Cer 36:1;O2

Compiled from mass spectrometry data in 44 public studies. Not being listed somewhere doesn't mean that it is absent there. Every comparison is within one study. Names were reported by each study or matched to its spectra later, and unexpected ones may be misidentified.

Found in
blood plasma (Homo sapiens)	9 studies
cerebral cortex (Mus musculus)	3 studies
blood serum (Homo sapiens)	2 studies
feces (Mus musculus)	2 studies
basal ganglia (Mus musculus)	2 studies
cerebellum (Mus musculus)	2 studies
hippocampus (Mus musculus)	2 studies
hypothalamus (Mus musculus)	2 studies
medulla (Mus musculus)	2 studies
midbrain (Mus musculus)	2 studies
olfactory bulb (Mus musculus)	2 studies
pons (Mus musculus)	2 studies
thalamus (Mus musculus)	2 studies
heart (Mus musculus)	2 studies
blood plasma (Rattus norvegicus)	2 studies
uterine flush (Bos taurus)	1 study
duodenum (Canis lupus familiaris)	1 study
ileum (Canis lupus familiaris)	1 study
colon (Canis lupus familiaris)	1 study
rectum (Canis lupus familiaris)	1 study
MDA-MB-468 cells (Homo sapiens)	1 study
adipocytes (Homo sapiens)	1 study
urine (Homo sapiens)	1 study
kidney (Homo sapiens)	1 study
K562 cells (Homo sapiens)	1 study
tongue (Homo sapiens)	1 study
breast milk (Homo sapiens)	1 study
subcutaneous adipose tissue (Homo sapiens)	1 study
visceral adipose tissue (Homo sapiens)	1 study
jejunum lumen (Homo sapiens)	1 study
liver (Homo sapiens)	1 study
CHLA-122 cells (Homo sapiens)	1 study
CHLA-15 cells (Homo sapiens)	1 study
umbilical cord blood plasma (Homo sapiens)	1 study
cord blood plasma (Homo sapiens)	1 study
intestinal lumen (Homo sapiens)	1 study
stool (Homo sapiens)	1 study
A375 cells (Homo sapiens)	1 study
MIA PaCa-2 cells (Homo sapiens)	1 study
frontal cortex (Homo sapiens)	1 study
juvenile whole animal (Metacarcinus magister)	1 study
cecal contents (Mus musculus)	1 study
peritoneal macrophages (Mus musculus)	1 study
bone marrow-derived macrophages (Mus musculus)	1 study
gastric antrum (Mus musculus)	1 study
gastric corpus (Mus musculus)	1 study
lung airways (Mus musculus)	1 study
gastrocnemius muscle (Rattus norvegicus)	1 study
heart (Rattus norvegicus)	1 study
kidney (Rattus norvegicus)	1 study
brown adipose tissue (Rattus norvegicus)	1 study
white adipose tissue (Rattus norvegicus)	1 study
cultured cells (Trypanosoma brucei brucei)	1 study
optic chiasm (Xenopus laevis)	1 study
optic tectum (Xenopus laevis)	1 study

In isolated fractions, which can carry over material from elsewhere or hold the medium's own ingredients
culture medium (Cricetulus griseus)	1 study
frontal cortex, extracellular vesicles (Homo sapiens)	1 study
gastric antrum, isolated glands (Mus musculus)	1 study
gastric corpus, isolated glands (Mus musculus)	1 study

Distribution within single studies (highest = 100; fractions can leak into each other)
Mus musculus: hippocampus 100, hypothalamus 94, basal ganglia 88, cerebral cortex 73, down to medulla 38

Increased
blood plasma of rats fed a high-fat diet vs blood plasma of rats fed a low-fat control diet | high-fat diet vs low-fat control diet, before meal | 1.9x (n=10)
blood plasma of rats fed a high-fat diet vs blood plasma of rats fed a low-fat control diet | high-fat diet vs low-fat control diet, after meal | 2.3x (n=10)
feces of adult C57BL/6 mice | specific-pathogen-free microbiota vs germ-free | 2.6x (n=6)
heart of 75-day-old mice | high fat diet vs control diet, in CHCHD10 S55L heterozygous mice | 2x (n=8)
human K562 cells | 1000 nM methotrexate (24 h) vs vehicle | 1.6x (n=10)
human MDA-MB-468 breast cancer cells | 370 µM homocysteine for 8 h vs 100 µM methionine at 0 h | 3.6x (n=3)
human MDA-MB-468 breast cancer cells | 370 µM homocysteine for 24 h vs 100 µM methionine at 0 h | 3.3x (n=4)
human MDA-MB-468 breast cancer cells | 370 µM homocysteine for 48 h vs 100 µM methionine at 0 h | 2x (n=4)

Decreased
human A375 melanoma cells | vemurafenib-resistant vs parental | 2.8x (n=4)
human A375 melanoma cells | ranolazine vs no ranolazine, in vemurafenib-resistant cells | 2.8x (n=4)

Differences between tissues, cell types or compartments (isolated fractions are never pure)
Mus musculus | bone marrow-derived macrophages vs resident peritoneal macrophages | 1.7x higher (n=6)
Mus musculus | cerebellum vs cerebral cortex, both 16 weeks old | 2x lower (n=16)
brain regions of 92-week-old wild-type C57BL/6N mice | olfactory bulb vs cerebral cortex | 1.6x lower (n=15)